## Caenorhabditis elegans gck-3 (Germinal center kinase 3)

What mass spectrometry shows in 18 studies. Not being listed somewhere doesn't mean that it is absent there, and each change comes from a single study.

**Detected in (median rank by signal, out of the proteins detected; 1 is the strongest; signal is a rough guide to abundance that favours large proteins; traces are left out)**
  L4 larva | no. 1700 of 6000 (1 study)
  dauer larva | no. 1300 of 3100 (1 study)
  young adult | no. 1600 of 4900 (1 study)
  whole body | no. 2200 of 5200 (6 studies, 1600 to 3400)
  larva | no. 2000 of 3300 (1 study)
  whole animal | no. 2600 of 5000 (3 studies, 2500 to 2600)
  whole organism | no. 2600 of 4800 (4 studies, 1600 to 3400)
  gravid adult | no. 2300 of 3400 (1 study)

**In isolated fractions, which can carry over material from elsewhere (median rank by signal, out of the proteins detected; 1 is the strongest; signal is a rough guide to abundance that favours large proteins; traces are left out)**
  whole-animal lysate, soluble fraction | no. 1200 of 4000 (1 study)

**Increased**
  adult day 5 vs adult day 1, in single whole adult Caenorhabditis elegans worms: 1.5-fold (n=11)
  added Sip1 vs no added chaperone, in insoluble fraction of lysate from non-synchronized hsp-17 deletion Caenorhabditis elegans heated at 37 °C: 3.6-fold (n=4)
  day 15 vs day 1 of adulthood, wild type, in whole adult C. elegans worms: 2.5-fold (n=4)

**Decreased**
  adult day 10 vs adult day 5, in single whole adult Caenorhabditis elegans worms: 1.9-fold (n=10)
  L3 larvae (exiting dauer) vs dauer larvae, in whole daf-2(e1370) mutant Caenorhabditis elegans larvae: 4.6-fold (n=3)
  day 5 vs day 1 of adulthood, wild type, in whole adult C. elegans worms: 1.8-fold (n=4)
  daf-2(e1370) vs wild type, both at day 15 of adulthood, in whole adult C. elegans worms: 11-fold (n=4)